## Plasma proteome of adult sepsis patients on standard high-carbohydrate enteral nutrition, first time point

Adults treated in intensive care for sepsis were randomized within 36 hours of diagnosis to 14 days of either a ketogenic enteral formula or a standard high-carbohydrate enteral formula. This page covers blood plasma taken at the first sampling point from patients in the standard-diet arm. Plasma was digested without depletion of abundant proteins and measured by data-independent label-free mass spectrometry.

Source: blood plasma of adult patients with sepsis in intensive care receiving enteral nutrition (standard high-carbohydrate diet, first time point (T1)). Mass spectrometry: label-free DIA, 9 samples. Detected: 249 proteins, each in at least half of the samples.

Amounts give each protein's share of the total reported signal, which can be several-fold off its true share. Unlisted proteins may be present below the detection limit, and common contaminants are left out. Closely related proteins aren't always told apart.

- ALB (Albumin) | 300000 ppm
- IGHG1 (Immunoglobulin heavy constant gamma 1) | 99000 ppm
- IGKC (Immunoglobulin kappa constant) | 73000 ppm
- SERPINA1 (Alpha-1-antitrypsin) | 53000 ppm
- P0DOX7 (Immunoglobulin kappa light chain) | 50000 ppm
- HP/HPR (Haptoglobin) | 49000 ppm
- FGB (Fibrinogen beta chain) | 35000 ppm
- IGHA1 (Immunoglobulin heavy constant alpha 1) | 22000 ppm
- APOA1 (Apolipoprotein A-I) | 21000 ppm
- FGG (Fibrinogen gamma chain) | 21000 ppm
- C3 (Complement C3) | 19000 ppm
- FGA (Fibrinogen alpha chain) | 18000 ppm
- IGHG2 (Immunoglobulin heavy constant gamma 2) | 16000 ppm
- SERPINA3 (Alpha-1-antichymotrypsin) | 16000 ppm
- TF (Serotransferrin) | 14000 ppm
- IGHG4 (Immunoglobulin heavy constant gamma 4) | 11000 ppm
- A2M (Alpha-2-macroglobulin) | 10000 ppm
- HPX (Hemopexin) | 8700 ppm
- ORM1 (Alpha-1-acid glycoprotein 1) | 8100 ppm
- IGHM (Immunoglobulin heavy constant mu) | 8100 ppm
- IGLL5 (Immunoglobulin lambda-like polypeptide 5) | 6600 ppm
- CP (Ceruloplasmin) | 5400 ppm
- SERPING1 (Plasma protease C1 inhibitor) | 5200 ppm
- C4A/C4B (Complement C4-A) | 4900 ppm
- IGLL1 (Immunoglobulin lambda-like polypeptide 1) | 4500 ppm
- APOB (Apolipoprotein B-100) | 4200 ppm
- VTN (Vitronectin) | 4000 ppm
- SAA1/SAA2 (Serum amyloid A-1 protein) | 3900 ppm
- IGKV2D-29 (Immunoglobulin kappa variable 2D-29) | 3600 ppm
- CRP (C-reactive protein) | 3600 ppm
- CFB (Complement factor B) | 3500 ppm
- IGKV3D-20/IGKV3-20 (Immunoglobulin kappa variable 3D-20) | 3400 ppm
- HBB (Hemoglobin subunit beta) | 3200 ppm
- HBD/HBB (Hemoglobin subunit delta) | 3200 ppm
- ITIH2 (Inter-alpha-trypsin inhibitor heavy chain H2) | 3100 ppm
- A1BG (Alpha-1B-glycoprotein) | 2700 ppm
- GC (Vitamin D-binding protein) | 2700 ppm
- C4BPA (C4b-binding protein alpha chain) | 2600 ppm
- ITIH4 (Inter-alpha-trypsin inhibitor heavy chain H4) | 2600 ppm
- KNG1 (Kininogen-1) | 2300 ppm
- FN1 (Fibronectin) | 2200 ppm
- IGKV3D-11/IGKV3-11 (Immunoglobulin kappa variable 3D-11) | 2100 ppm
- CLU (Clusterin) | 2000 ppm
- SERPINC1 (Antithrombin-III) | 1900 ppm
- IGKV4-1 (Immunoglobulin kappa variable 4-1) | 1900 ppm
- TTR (Transthyretin) | 1800 ppm
- PLG (Plasminogen) | 1700 ppm
- APCS (Serum amyloid P-component) | 1700 ppm
- IGHA2 (Immunoglobulin heavy constant alpha 2) | 1700 ppm
- C9 (Complement component C9) | 1600 ppm
- F2 (Prothrombin) | 1600 ppm
- IGKV3-20 (Immunoglobulin kappa variable 3-20) | 1600 ppm
- APOE (Apolipoprotein E) | 1500 ppm
- APOD (Apolipoprotein D) | 1500 ppm
- LRG1 (Leucine-rich alpha-2-glycoprotein) | 1400 ppm
- APOC3 (Apolipoprotein C-III) | 1400 ppm
- APOC1 (Apolipoprotein C-I) | 1400 ppm
- APOA2 (Apolipoprotein A-II) | 1300 ppm
- IGLV1-47 (Immunoglobulin lambda variable 1-47) | 1200 ppm
- HBA1 (Hemoglobin subunit alpha) | 1200 ppm
- C1QC (Complement C1q subcomponent subunit C) | 1200 ppm
- AMBP (Protein AMBP) | 1100 ppm
- CFH (Complement factor H) | 1100 ppm
- ORM2 (Alpha-1-acid glycoprotein 2) | 1100 ppm
- JCHAIN (Immunoglobulin J chain) | 1000 ppm
- ITIH3 (Inter-alpha-trypsin inhibitor heavy chain H3) | 960 ppm
- AGT (Angiotensinogen) | 940 ppm
- HRG (Histidine-rich glycoprotein) | 880 ppm
- AHSG (Alpha-2-HS-glycoprotein) | 870 ppm
- LBP (Lipopolysaccharide-binding protein) | 870 ppm
- ITIH1 (Inter-alpha-trypsin inhibitor heavy chain H1) | 820 ppm
- SERPIND1 (Heparin cofactor 2) | 810 ppm
- AFM (Afamin) | 800 ppm
- IGHV4-39/IGHV4-34/IGHV4-38-2 (Immunoglobulin heavy variable 4-39) | 760 ppm
- C4B (Complement C4-B) | 740 ppm
- SERPINF2 (Alpha-2-antiplasmin) | 730 ppm
- IGHV5-51 (Immunoglobulin heavy variable 5-51) | 690 ppm
- IGHV3-64 (Immunoglobulin heavy variable 3-64) | 660 ppm
- CD5L (CD5 antigen-like) | 640 ppm
- SAA2 (Serum amyloid A-2 protein) | 640 ppm
- IGHG3 (Immunoglobulin heavy constant gamma 3) | 630 ppm
- C1S (Complement C1s subcomponent) | 610 ppm
- C5 (Complement C5) | 590 ppm
- C7 (Complement component C7) | 580 ppm
- APOM (Apolipoprotein M) | 560 ppm
- IGHV3-49 (Immunoglobulin heavy variable 3-49) | 530 ppm
- IGLV3-21 (Immunoglobulin lambda variable 3-21) | 530 ppm
- C1QA (Complement C1q subcomponent subunit A) | 520 ppm
- RBP4 (Retinol-binding protein 4) | 520 ppm
- IGKV2D-24/IGKV2-24 (Probable non-functional immunoglobulin kappa variable 2D-24) | 480 ppm
- SERPINA6 (Corticosteroid-binding globulin) | 460 ppm
- APOA4 (Apolipoprotein A-IV) | 450 ppm
- C1QB (Complement C1q subcomponent subunit B) | 440 ppm
- CFI (Complement factor I) | 420 ppm
- SERPINF1 (Pigment epithelium-derived factor) | 420 ppm
- SAA4 (Serum amyloid A-4 protein) | 380 ppm
- P0DOX2 (Immunoglobulin alpha-2 heavy chain) | 380 ppm
- IGKV1-5 (Immunoglobulin kappa variable 1-5) | 380 ppm
- F12 (Coagulation factor XII) | 380 ppm
- C2 (Complement C2) | 370 ppm
- GSN (Gelsolin) | 360 ppm
- CPN2 (Carboxypeptidase N subunit 2) | 360 ppm
- AZGP1 (Zinc-alpha-2-glycoprotein) | 360 ppm
- PROS1 (Vitamin K-dependent protein S) | 350 ppm
- IGHV6-1 (Immunoglobulin heavy variable 6-1) | 330 ppm
- HPR (Haptoglobin-related protein) | 330 ppm
- C1R (Complement C1r subcomponent) | 310 ppm
- VWF (von Willebrand factor) | 300 ppm
- SERPINA7 (Thyroxine-binding globulin) | 300 ppm
- PGLYRP2 (N-acetylmuramoyl-L-alanine amidase) | 290 ppm
- IGHV2-70D (Immunoglobulin heavy variable 2-70D) | 270 ppm
- SERPINA4 (Kallistatin) | 270 ppm
- C8B (Complement component C8 beta chain) | 270 ppm
- C6 (Complement component C6) | 260 ppm
- POTEF/ACTB/ACTA2/… (POTE ankyrin domain family member F) | 250 ppm
- CPB2 (Carboxypeptidase B2) | 250 ppm
- IGLV8-61 (Immunoglobulin lambda variable 8-61) | 250 ppm
- APOH (Beta-2-glycoprotein 1) | 230 ppm
- IGLV1-51 (Immunoglobulin lambda variable 1-51) | 230 ppm
- LUM (Lumican) | 230 ppm
- APOC2 (Apolipoprotein C-II) | 220 ppm
- F9 (Coagulation factor IX) | 220 ppm
- GPX3 (Glutathione peroxidase 3) | 210 ppm
- FCN3 (Ficolin-3) | 210 ppm
- CPN1 (Carboxypeptidase N catalytic chain) | 210 ppm
- C8G (Complement component C8 gamma chain) | 200 ppm
- IGFALS (Insulin-like growth factor-binding protein complex acid labile subunit) | 190 ppm
- IGHV1-2 (Immunoglobulin heavy variable 1-2) | 190 ppm
- IGLV3-10 (Immunoglobulin lambda variable 3-10) | 190 ppm
- APOL1 (Apolipoprotein L1) | 180 ppm
- IGKV1-27 (Immunoglobulin kappa variable 1-27) | 180 ppm
- ITGA2B (Integrin alpha-IIb) | 180 ppm
- ACTBL2 (Beta-actin-like protein 2) | 180 ppm
- IGKV1-39/IGKV1D-39 (Immunoglobulin kappa variable 1-39) | 170 ppm
- KLKB1 (Plasma kallikrein) | 170 ppm
- PON1 (Serum paraoxonase/arylesterase 1) | 170 ppm
- IGLV3-25 (Immunoglobulin lambda variable 3-25) | 170 ppm
- IGLC3 (Immunoglobulin lambda constant 3) | 160 ppm
- C8A (Complement component C8 alpha chain) | 160 ppm
- PON3 (Serum paraoxonase/lactonase 3) | 160 ppm
- F10 (Coagulation factor X) | 150 ppm
- PLTP (Phospholipid transfer protein) | 140 ppm
- IGKV1D-8 (Immunoglobulin kappa variable 1D-8) | 140 ppm
- IGLV9-49 (Immunoglobulin lambda variable 9-49) | 130 ppm
- FETUB (Fetuin-B) | 130 ppm
- IGKV1-17 (Immunoglobulin kappa variable 1-17) | 130 ppm
- ECM1 (Extracellular matrix protein 1) | 120 ppm
- FBLN1 (Fibulin-1) | 120 ppm
- SELENOP (Selenoprotein P) | 110 ppm
- IGLV6-57 (Immunoglobulin lambda variable 6-57) | 110 ppm
- IGLC7 (Immunoglobulin lambda constant 7) | 110 ppm
- IGHV1-46 (Immunoglobulin heavy variable 1-46) | 110 ppm
- CLEC3B (Tetranectin) | 110 ppm
- IGHV3-30/IGHV3-30-5 (Immunoglobulin heavy variable 3-30) | 110 ppm
- P0DOX3 (Immunoglobulin delta heavy chain) | 110 ppm
- MASP2 (Mannan-binding lectin serine protease 2) | 100 ppm
- F13A1 (Coagulation factor XIII A chain) | 100 ppm
- SERPINA10 (Protein Z-dependent protease inhibitor) | 89 ppm
- C1RL (Complement C1r subcomponent-like protein) | 87 ppm
- LGALS3BP (Galectin-3-binding protein) | 86 ppm
- F13B (Coagulation factor XIII B chain) | 86 ppm
- CD14 (Monocyte differentiation antigen CD14) | 85 ppm
- IGKV1D-13/IGKV1-13 (Immunoglobulin kappa variable 1D-13) | 85 ppm
- BTD (Biotinidase) | 83 ppm
- F5 (Coagulation factor V) | 81 ppm
- IGHV3-15 (Immunoglobulin heavy variable 3-15) | 79 ppm
- APOC4 (Apolipoprotein C-IV) | 74 ppm
- GPLD1 (Phosphatidylinositol-glycan-specific phospholipase D) | 72 ppm
- MAN1A1 (Mannosyl-oligosaccharide 1,2-alpha-mannosidase IA) | 72 ppm
- HABP2 (Factor VII-activating protease) | 71 ppm
- ATRN (Attractin) | 68 ppm
- IGKV1-16 (Immunoglobulin kappa variable 1-16) | 67 ppm
- IGKV3D-15 (Immunoglobulin kappa variable 3D-15) | 67 ppm
- ACTB/ACTG1 (Actin, cytoplasmic 1) | 66 ppm
- CFHR3 (Complement factor H-related protein 3) | 66 ppm
- IGKV2D-30 (Immunoglobulin kappa variable 2D-30) | 64 ppm
- BCHE (Cholinesterase) | 64 ppm
- IGKV1D-16 (Immunoglobulin kappa variable 1D-16) | 62 ppm
- PZP (Pregnancy zone protein) | 61 ppm
- IGKV3-7 (Probable non-functional immunoglobulin kappa variable 3-7) | 60 ppm
- MASP1 (Mannan-binding lectin serine protease 1) | 59 ppm
- CST3 (Cystatin-C) | 59 ppm
- LPA (Apolipoprotein(a)) | 58 ppm
- PRG4 (Proteoglycan 4) | 58 ppm
- PROZ (Vitamin K-dependent protein Z) | 58 ppm
- IGKV6-21 (Immunoglobulin kappa variable 6-21) | 57 ppm
- IGKV1-8 (Immunoglobulin kappa variable 1-8) | 57 ppm
- CFD (Complement factor D) | 56 ppm
- IGLV2-18 (Immunoglobulin lambda variable 2-18) | 55 ppm
- PROC (Vitamin K-dependent protein C) | 53 ppm
- QSOX1 (Sulfhydryl oxidase 1) | 53 ppm
- SERPINA5 (Plasma serine protease inhibitor) | 53 ppm
- PFN1 (Profilin-1) | 51 ppm
- IGHV4-28 (Immunoglobulin heavy variable 4-28) | 50 ppm
- B2M (Beta-2-microglobulin) | 49 ppm
- HGFAC (Hepatocyte growth factor activator serine protease) | 48 ppm
- LCAT (Phosphatidylcholine-sterol acyltransferase) | 48 ppm
- TGFBI (Transforming growth factor-beta-induced protein ig-h3) | 48 ppm
- PPBP (Platelet basic protein) | 47 ppm
- CNDP1 (Beta-Ala-His dipeptidase) | 45 ppm
- CA1 (Carbonic anhydrase 1) | 45 ppm
- IGHV1-8 (Immunoglobulin heavy variable 1-8) | 44 ppm
- H2BC12/H2BC12L/H2BC5/… (Histone H2B type 1-K) | 43 ppm
- FGL1 (Fibrinogen-like protein 1) | 43 ppm
- S100A9 (Protein S100-A9) | 42 ppm
- IGHD (Immunoglobulin heavy constant delta) | 42 ppm
- GP1BA (Platelet glycoprotein Ib alpha chain) | 40 ppm
- IGHV1-18 (Immunoglobulin heavy variable 1-18) | 39 ppm
- MST1 (Hepatocyte growth factor-like protein) | 39 ppm
- SELL (L-selectin) | 38 ppm
- FCGBP (IgGFc-binding protein) | 36 ppm
- F11 (Coagulation factor XI) | 35 ppm
- FLNA (Filamin-A) | 31 ppm
- IGHV2-26 (Immunoglobulin heavy variable 2-26) | 31 ppm
- PIGR (Polymeric immunoglobulin receptor) | 30 ppm
- FCN2 (Ficolin-2) | 30 ppm
- TFRC (Transferrin receptor protein 1) | 29 ppm
- LCP1 (Plastin-2) | 29 ppm
- IGLV3-19 (Immunoglobulin lambda variable 3-19) | 23 ppm
- SHBG (Sex hormone-binding globulin) | 23 ppm
- PTGDS (Prostaglandin-H2 D-isomerase) | 22 ppm
- GAPDH (Glyceraldehyde-3-phosphate dehydrogenase) | 22 ppm
- IGHV3-72 (Immunoglobulin heavy variable 3-72) | 22 ppm
- S100A8 (Protein S100-A8) | 21 ppm
- LDHB (L-lactate dehydrogenase B chain) | 20 ppm
- APMAP (Adipocyte plasma membrane-associated protein) | 19 ppm
- IGFBP3 (Insulin-like growth factor-binding protein 3) | 17 ppm
- MBL2 (Mannose-binding protein C) | 16 ppm
- ADIPOQ (Adiponectin) | 16 ppm
- IGLV5-45 (Immunoglobulin lambda variable 5-45) | 15 ppm
- THBS1 (Thrombospondin-1) | 14 ppm
- PRDX2 (Peroxiredoxin-2) | 14 ppm
- ALDOA (Fructose-bisphosphate aldolase A) | 12 ppm
- IGHV3-23 (Immunoglobulin heavy variable 3-23) | 12 ppm
- CAT (Catalase) | 10 ppm
- VCAM1 (Vascular cell adhesion protein 1) | 9.9 ppm
- TUBA1B/TUBA4A/TUBA1C (Tubulin alpha-1B chain) | 9.9 ppm
- H2AC4/H2AC11/H2AC7/… (Histone H2A type 1-B/E) | 9.9 ppm
- MYH9 (Myosin-9) | 9.3 ppm
- YWHAZ (14-3-3 protein zeta/delta) | 9.2 ppm
- IGHV1-24 (Immunoglobulin heavy variable 1-24) | 8.8 ppm
- ADH1B (All-trans-retinol dehydrogenase [NAD(+)] ADH1B) | 6.8 ppm
- H4C1 (Histone H4) | 6.6 ppm
- MB (Myoglobin) | 5.1 ppm
- LDHA (L-lactate dehydrogenase A chain) | 5 ppm
- HSPG2 (Basement membrane-specific heparan sulfate proteoglycan core protein) | 4.7 ppm
- IGHE (Immunoglobulin heavy constant epsilon) | 3.1 ppm
- VCL (Vinculin) | 2.3 ppm
- TKT (Transketolase) | 2 ppm

As expected for undepleted plasma, albumin, immunoglobulins, alpha-1-antitrypsin, haptoglobin and fibrinogen dominate the top of the list. C-reactive protein and serum amyloid A rank far higher than they would in healthy plasma, and alpha-1-acid glycoprotein and alpha-1-antichymotrypsin are also prominent. Together these fit the acute-phase response of systemic infection. Values are each protein's share of the summed protein intensity, not absolute concentrations.